# Ucp3 Putative mitochondrial transporter UCP3 in Mus musculus

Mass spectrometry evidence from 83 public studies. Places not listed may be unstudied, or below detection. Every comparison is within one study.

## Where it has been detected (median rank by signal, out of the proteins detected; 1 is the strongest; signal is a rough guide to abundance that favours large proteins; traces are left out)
• adipose tissue: no. 920 of 6500 (1 study)
• brown adipose tissue: no. 850 of 3800 (12 studies, middle half 650 to 1100)
• skeletal muscle fibers: no. 740 of 1800 (1 study)
• soleus muscle: no. 1300 of 4900 (4 studies, 830 to 2700)
• tibialis anterior muscle: no. 1100 of 3000 (1 study)
• right ventricle: no. 1500 of 4900 (3 studies, 1200 to 1500)
• liver-recruited macrophages: no. 1400 of 4600 (1 study)
• astrocytes: no. 1700 of 6200 (1 study)
• cardiomyocytes: no. 1400 of 3900 (2 studies, 1000 to 1800)
• left ventricle: no. 1600 of 4800 (5 studies, 1000 to 1900)
• diaphragm: no. 1800 of 6100 (1 study)
• skeletal muscle: no. 1300 of 3000 (12 studies, middle half 1100 to 1900)
• quadriceps muscle: no. 1600 of 4200 (2 studies, 1200 to 1900)
• gastrocnemius muscle: no. 1400 of 3400 (5 studies, 800 to 1900)
• heart left ventricle: no. 1700 of 4600 (4 studies, 890 to 3300)
• subcutaneous adipose tissue: no. 2600 of 8700 (1 study)
• heart: no. 1900 of 4500 (19 studies, middle half 1500 to 2200)
• triceps brachii muscle: no. 1300 of 2000 (1 study)
• left atrium: no. 2500 of 5300 (2 studies, 1800 to 3300)
• right atrium: no. 2700 of 5500 (2 studies, 1600 to 3700)
• muscle: no. 2100 of 3500 (1 study)
• visceral adipose tissue: no. 3400 of 8700 (1 study)
• alveolar macrophages: no. 2600 of 4000 (1 study)
• subcutaneous white adipose tissue: no. 4000 of 6900 (2 studies, 3500 to 4600)
• thalamus: no. 5800 of 8800 (1 study)
• brain: no. 6600 of 9900 (1 study)

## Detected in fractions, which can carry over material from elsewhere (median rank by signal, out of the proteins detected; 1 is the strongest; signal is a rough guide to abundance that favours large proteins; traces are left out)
• brown adipose tissue, mitochondria: no. 350 of 1500 (3 studies, 320 to 600)
• heart, membranes: no. 660 of 4900 (1 study)
• heart, mitochondria: no. 570 of 2100 (2 studies, 360 to 780)
• heart, decellularized extracellular matrix: no. 700 of 2600 (1 study)

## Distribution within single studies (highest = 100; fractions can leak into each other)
• brown adipose tissue mitochondria 100, heart mitochondria 14, liver mitochondria 14, kidney mitochondria 6
• right ventricle 100, left ventricle 67, left atrium 17, right atrium 9

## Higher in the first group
• brain of C57BL/6J mice; 4 weeks vs 1 week of age: quantified only in 4 weeks (n=9)
• crude mitochondrial fraction from brown adipose tissue of adult mice; cold (6 °C) for 3 days vs thermoneutrality (30 °C): 3.1× (n=3)
• crude mitochondrial fraction from brown adipose tissue of adult mice; cold (6 °C) for 7 days vs thermoneutrality (30 °C): 5.9× (n=3)
• gastrocnemius muscle of adult male mice; COX10 knockout vs wild type: 2.4× (n=3)
• heart of mice; MCD knockout vs wild type: 1.4× (n=3)
• subcutaneous white adipose tissue of male C57BL/6J mice; cold (5 °C) vs thermoneutral (30 °C), 3 weeks: 6× (n=5)
• white adipose tissue of mice; 5% protein vs 20% protein diet, both high-carbohydrate, wild type: 3.3× (n=4)

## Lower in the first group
• decellularized extracellular matrix of colon from mice; DSS colitis day 80 vs healthy: 4× (n=5)
• gastrocnemius muscle of adult male mice; muscle-specific Taz knockout vs wild type, both on high-fat control diet: 1.6× (n=5)
• gastrocnemius muscle of adult male mice; muscle-specific Taz knockout vs wild type, both on high-fat diet with fish oil: 1.7× (n=4)
• hearts of 26-day-old Bud23 fl/fl mice; Bud23 knockout (Mck-Cre) vs Cre-negative littermate control: 2.2× (n=3)
• heart tissue of mice; heterozygous Chchd10 mutant knock-in vs wild type: 2.1× (n=4)
• hearts of mice; AAV wild-type Rbm20 vs PBS, in wild-type mice: 1.4× (n=4)
• hearts of mice; Rbm20-R636Q homozygous (DCM) vs wild type, both given PBS: 2.1× (n=4)
• left ventricle of adult mice; chronic hypoxia added to high-fat diet and L-NAME vs high-fat diet and L-NAME alone: 1.7× (n=5)
• right ventricle of mice; Pkp2 conditional knockout vs control: 1.5× (n=5)
• right ventricle of adult mice; chronic hypoxia vs standard chow diet (normoxia): 1.7× (n=4)
• tibialis anterior skeletal muscle of adult mice; p300/CBP double knockout (day 5) vs wild type: 1.4× (n=3)

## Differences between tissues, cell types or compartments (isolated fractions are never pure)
• Mus musculus; dorsal spinal cord vs dorsal root ganglia: quantified only in Spinal cord (n=6)
• Mus musculus mitochondria; heart vs brown adipose tissue: 5.4× lower (n=5)
• heart tissue of mice; left atrium vs left ventricle: 3.9× lower (n=3)
• heart tissue of mice; right atrium vs right ventricle: 9.8× lower (n=3)